Title: ASAP2 (Arf-GAP with SH3 domain, ANK repeat and PH domain-containing protein 2), Homo sapiens (entries 1 to 189 of 379)

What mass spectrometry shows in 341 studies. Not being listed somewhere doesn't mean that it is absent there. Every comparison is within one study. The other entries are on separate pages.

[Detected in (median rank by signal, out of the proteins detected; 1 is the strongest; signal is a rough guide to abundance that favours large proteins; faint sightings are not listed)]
exocrine pancreas parenchyma [rank 79 of 5900 (1 study)]
blood platelets [rank 470 of 2600 (4 studies, 210 to 710)]
platelets [rank 550 of 3100 (7 studies, 220 to 920)]
lung microvascular endothelial cells [rank 860 of 4600 (1 study)]
pancreatic cancer cells [rank 1000 of 6300 (1 study)]
synovial membrane [rank 1300 of 7000 (1 study)]
HPAC cells [rank 1200 of 6100 (1 study)]
melanoma [rank 1400 of 7300 (1 study)]
OECM-1 cells [rank 1300 of 6700 (1 study)]
kidney tubular epithelial cells [rank 1600 of 9200 (1 study)]
pancreatic stellate cells [rank 1100 of 4200 (1 study)]
aortic smooth muscle cells [rank 1400 of 5300 (1 study)]
BE(2)-C cells [rank 1700 of 7400 (1 study)]
cartilage chondrocytes [rank 1100 of 3100 (1 study)]
hTERT RPE-1 cells [rank 1700 of 7100 (3 studies, 1600 to 3700)]
BJ fibroblasts [rank 1100 of 2500 (1 study)]
NCI-H1568 cells [rank 1800 of 7200 (1 study)]
myotubes [rank 1500 of 4800 (1 study)]
osteoblasts [rank 1800 of 7100 (1 study)]
amnion [rank 1000 of 2100 (1 study)]
placenta barrier model [rank 1900 of 7000 (1 study)]
bone marrow mesenchymal stem cells [rank 1900 of 7100 (1 study)]
blood serum [rank 840 of 1300 (1 study)]
pancreatic duct-like organoids [rank 1700 of 5200 (2 studies, 1100 to 2300)]
enteroids [rank 1900 of 6300 (1 study)]
NCI-H292 cells [rank 1900 of 6000 (1 study)]
kidney tubulointerstitium [rank 2000 of 6800 (1 study)]
giant cell tumor of bone cells [rank 2200 of 7000 (1 study)]
peripheral blood mononuclear cells [rank 2000 of 6300 (3 studies, 970 to 3000)]
iPSC-derived dopaminergic neurons [rank 2400 of 8800 (1 study)]
mammary epithelial and breast cancer cell lines [rank 1700 of 4300 (1 study)]
ileum [rank 1600 of 3500 (1 study)]
metastatic pancreatic ductal adenocarcinoma tumor [rank 2300 of 7000 (1 study)]
osteosarcoma cells [rank 2300 of 7100 (1 study)]
astrocytes (Homo sapiens with Severe acute respiratory syndrome coronavirus 2) [rank 2100 of 5600 (1 study)]
intestinal epithelial cell monolayers [rank 2100 of 5500 (1 study)]
COR-L24 cells [rank 2600 of 8500 (1 study)]
decidua [rank 1300 of 1900 (1 study)]
KM12C cells [rank 2400 of 6800 (1 study)]
ARPE-19 cells [rank 2400 of 6600 (2 studies, 1800 to 3000)]
Ewing sarcoma cells [rank 2500 of 7300 (1 study)]
astrocytes [rank 2000 of 4800 (2 studies, 1900 to 2100)]
AsPC-1 cells [rank 2200 of 5300 (2 studies, 2000 to 2400)]
RPE1 cells [rank 2200 of 5100 (2 studies, 1500 to 2800)]
SH-SY5Y cells [rank 2800 of 8400 (9 studies, middle half 2600 to 3500)]
SGBS preadipocytes [rank 1600 of 2600 (1 study)]
frontal lobe [rank 1700 of 2900 (1 study)]
KM12SM cells [rank 2500 of 6700 (1 study)]
mesenchymal stem cells [rank 2600 of 6900 (2 studies, 1700 to 3400)]
MCF7 and T47D cells [rank 2700 of 7400 (1 study)]
craniopharyngioma [rank 2300 of 5300 (1 study)]
astrocytes (Homo sapiens with Human immunodeficiency virus 1 with Severe acute respiratory syndrome coronavirus 2) [rank 2300 of 5600 (1 study)]
coronary artery endothelial cells [rank 1800 of 3400 (2 studies, 1400 to 2300)]
iPSC-derived neuronal cells [rank 2800 of 7600 (1 study)]
endothelial cells [rank 2100 of 4300 (1 study)]
valve interstitial cells [rank 2800 of 7600 (1 study)]
A-498 cells [rank 2700 of 7400 (1 study)]
myoblasts (Homo sapiens with Zika virus) [rank 1800 of 3300 (1 study)]
Caco-2 cells (Homo sapiens with Severe acute respiratory syndrome coronavirus 2) [rank 2600 of 6300 (2 studies, 2100 to 3000)]
fibroblasts (Homo sapiens with human cytomegalovirus) [rank 2600 of 6600 (1 study)]
cerebral cortex [rank 2600 of 6200 (2 studies, 2200 to 2900)]
HT-1080 cells [rank 3000 of 8500 (2 studies, 1100 to 5000)]
bronchial epithelial cells [rank 2400 of 5500 (1 study)]
hippocampal graft (Homo sapiens with Mus musculus) [rank 2900 of 7600 (1 study)]
MRC-5 cells (Homo sapiens with Simian adenovirus Y25 with Severe acute respiratory syndrome coronavirus 2) [rank 2600 of 5900 (1 study)]
bronchial epithelial cells (Homo sapiens with Severe acute respiratory syndrome coronavirus 2) [rank 2500 of 5400 (1 study)]
bronchial epithelial cells (Homo sapiens with Severe acute respiratory syndrome-related coronavirus) [rank 2500 of 5400 (1 study)]
esophagus [rank 2600 of 6000 (1 study)]
myoblasts [rank 1900 of 3400 (1 study)]
cholangiocytes [rank 2900 of 7500 (1 study)]
cardiac endothelial cells [rank 3100 of 8400 (1 study)]
keratinocytes [rank 2200 of 4100 (4 studies, 1800 to 2700)]
MRC-5 cells [rank 2600 of 5900 (1 study)]
KGN cells [rank 2100 of 3800 (2 studies, 1800 to 2400)]
prefrontal cortex [rank 3200 of 8500 (1 study)]
Calu-3 cells (Homo sapiens with Severe acute respiratory syndrome coronavirus 2) [rank 3000 of 7400 (3 studies, 2200 to 4300)]
skin [rank 1900 of 2900 (1 study)]
MIA PaCa-2 cells [rank 2700 of 6100 (3 studies, 1800 to 3800)]
carotid atherosclerotic plaque [rank 2300 of 4400 (1 study)]
MD55A3 cells [rank 3100 of 7700 (1 study)]
HT-29 cells [rank 3400 of 9100 (3 studies, 1700 to 3700)]
left atrium [rank 2600 of 5300 (1 study)]
1321N1 cells [rank 3700 of 11000 (1 study)]
cultured breast cell line [rank 3000 of 6900 (1 study)]
urothelial cells (Homo sapiens with BK polyomavirus) [rank 3100 of 7500 (1 study)]
1BR3-hTERT cells [rank 3100 of 7400 (1 study)]
aortic endothelial cells [rank 2800 of 6100 (2 studies, 2000 to 3600)]
BT-20 cells [rank 3200 of 8100 (1 study)]
urothelial cells [rank 3100 of 7500 (1 study)]
fibroblasts (Homo sapiens with Murine respirovirus) [rank 3100 of 7300 (1 study)]
ovarian clear cell carcinoma cells [rank 2800 of 6100 (1 study)]
GAMG cells [rank 3000 of 7000 (2 studies, 2900 to 3100)]
SK-MEL-28 cells [rank 3800 of 11000 (1 study)]
liver endothelial cells [rank 3300 of 8400 (1 study)]
iPSC-derived neural cells [rank 3300 of 8300 (1 study)]
UPMM2 cells [rank 2000 of 3000 (1 study)]
coronary artery smooth muscle cells [rank 2200 of 3700 (2 studies, 2100 to 2400)]
HFFF2 cells [rank 3000 of 6700 (1 study)]
Panc 10.05 cells [rank 2700 of 5500 (1 study)]
colon [rank 2800 of 5600 (2 studies, 1400 to 4100)]
MDA-MB-468 cells [rank 3000 of 6700 (3 studies, 2900 to 3600)]
UM-UC-3 cells [rank 2700 of 5200 (1 study)]
fibroblasts [rank 3100 of 6800 (3 studies, 2700 to 4400)]
induced neurons [rank 3400 of 8100 (2 studies, 3200 to 3500)]
PC-3 cells [rank 3100 of 6900 (5 studies, 1800 to 3700)]
SUM159PT cells [rank 2800 of 5600 (3 studies, 2700 to 4000)]
renal proximal tubular epithelial cells (Homo sapiens with BK polyomavirus) [rank 3300 of 7500 (1 study)]
renal proximal tubular epithelial cells [rank 3300 of 7500 (1 study)]
jejunal enterocytes [rank 3000 of 6200 (1 study)]
BT-474 cells [rank 3000 of 6100 (3 studies, 2400 to 4400)]
SK-BR-3 cells [rank 2800 of 5600 (1 study)]
TIG-3 cells [rank 3100 of 6700 (1 study)]
SNU-C5 cells (Homo sapiens with Escherichia coli) [rank 3600 of 9100 (1 study)]
meibomian gland carcinoma cells [rank 2300 of 3800 (1 study)]
blood outgrowth endothelial cells [rank 3500 of 8300 (1 study)]
cardiac fibroblasts [rank 2400 of 3900 (1 study)]
iPSC-derived endothelial cells [rank 3200 of 6700 (1 study)]
umbilical vein endothelial cells [rank 3000 of 5900 (2 studies, 2100 to 3900)]
iPSC-derived myoblasts [rank 2900 of 5700 (1 study)]
HFFF-TERT fibroblasts (Homo sapiens with Human betaherpesvirus 5) [rank 3200 of 7000 (2 studies, 2900 to 3600)]
endothelial colony forming cells [rank 3500 of 8300 (1 study)]
kidney endothelial cells [rank 3600 of 8500 (1 study)]
SNU-C5 cells [rank 3500 of 8000 (1 study)]
GP2d cells [rank 3100 of 6200 (1 study)]
kidney cortex [rank 3100 of 6200 (1 study)]
BT40 cells [rank 2700 of 4600 (1 study)]
HFFF2 cells (Homo sapiens with Human betaherpesvirus 5) [rank 3200 of 6800 (1 study)]
mesangial cells [rank 3300 of 6800 (1 study)]
N/TERT keratinocytes [rank 2700 of 4700 (1 study)]
HaCaT cells (Homo sapiens with Human alphaherpesvirus 1) [rank 3000 of 5800 (1 study)]
QH cells [rank 2300 of 3500 (1 study)]
DKFZ-BT40 cells [rank 3000 of 5600 (1 study)]
organotypic epidermis [rank 3300 of 6700 (1 study)]
HAP1 cells [rank 3600 of 8300 (2 studies, 3500 to 3800)]
D283 Med cells [rank 3900 of 9600 (1 study)]
iPSC-derived neurons [rank 3400 of 7500 (2 studies, 2600 to 4300)]
lentoid bodies [rank 3700 of 8700 (1 study)]
SW620 cells [rank 3400 of 7300 (2 studies, 2500 to 4400)]
differentiated neural progenitor cells [rank 3100 of 5900 (1 study)]
lung endothelial cells [rank 3700 of 8500 (1 study)]
HUVEC [rank 3500 of 7500 (4 studies, 3300 to 4200)]
brain endothelial cells [rank 3700 of 8500 (1 study)]
white matter [rank 3400 of 6900 (1 study)]
articular chondrocytes [rank 3500 of 7200 (1 study)]
VCaP cells [rank 3400 of 7100 (1 study)]
kidney [rank 2700 of 4500 (3 studies, 2400 to 3500)]
LS180 cells [rank 4300 of 11000 (1 study)]
right atrium [rank 3000 of 5300 (1 study)]
MDA-MB-231 cells [rank 3400 of 7000 (9 studies, middle half 3100 to 4100)]
Hs 578T cells [rank 3100 of 5800 (1 study)]
colorectal cancer organoids [rank 3300 of 6400 (1 study)]
DAOY cells [rank 3500 of 7000 (1 study)]
KBM-7 cells [rank 3600 of 7500 (1 study)]
monocyte-derived mature dendritic cells (Homo sapiens with Human alphaherpesvirus 1) [rank 2600 of 3900 (1 study)]
pancreas [rank 3300 of 6200 (1 study)]
cerebral organoids [rank 3500 of 6800 (3 studies, 2700 to 4200)]
Kasumi-1 cells [rank 2800 of 4200 (1 study)]
HaCaT cells [rank 3600 of 7100 (4 studies, 1500 to 6300)]
Calu-3 cells [rank 3700 of 7400 (2 studies, 3200 to 4200)]
pancreatic islets [rank 3000 of 4700 (1 study)]
colon goblet cells [rank 3600 of 6800 (1 study)]
anterior lens capsule [rank 3200 of 5500 (1 study)]
transplanted colon organoids [rank 3600 of 6700 (1 study)]
A549-hACE2 cells [rank 3600 of 6700 (1 study)]
dermal lymphatic endothelial cells [rank 3000 of 4600 (1 study)]
dental pulp stem cells [rank 2900 of 4400 (1 study)]
A549-hACE2 cells (Homo sapiens with Severe acute respiratory syndrome coronavirus 2) [rank 3600 of 6700 (1 study)]
SW1990 cells [rank 3700 of 7000 (1 study)]
Huh7 cells (Homo sapiens with SARS coronavirus) [rank 3500 of 6500 (1 study)]
testis [rank 3300 of 5700 (1 study)]
iPSC-derived cortical neurons [rank 3200 of 5500 (2 studies, 2500 to 4000)]
U937 cells [rank 3500 of 6400 (1 study)]
dermal microvascular endothelial cells [rank 3600 of 6500 (1 study)]
A549 cells [rank 3800 of 7300 (12 studies, middle half 3700 to 4400)]
MEL202 R625G-DEG cells [rank 4000 of 7900 (1 study)]
WM239A cells [rank 3800 of 7200 (1 study)]
Panc-1 cells [rank 3700 of 6600 (5 studies, 1600 to 4000)]
left ventricle [rank 3200 of 5000 (1 study)]
skin fibroblasts [rank 3000 of 4500 (3 studies, 2500 to 4400)]
MCF7 cells [rank 3900 of 7300 (12 studies, middle half 3300 to 4700)]
CD4+CCR6+ T cells [rank 3200 of 5000 (1 study)]
HFFF-TERT fibroblasts (Homo sapiens with human cytomegalovirus) [rank 3400 of 5800 (1 study)]
MDA-MB-231-LM2 cells [rank 3400 of 5600 (1 study)]
brain organoids (Homo sapiens with Oropouche virus) [rank 3300 of 5200 (1 study)]
pericytes [rank 3700 of 6500 (1 study)]
SCC13 cells [rank 3000 of 4400 (1 study)]
SaOS-2 cells [rank 3800 of 7000 (1 study)]
SNU-387 cells [rank 3600 of 6300 (2 studies, 2400 to 4800)]
heart left ventricle [rank 3400 of 5300 (2 studies, 1100 to 5600)]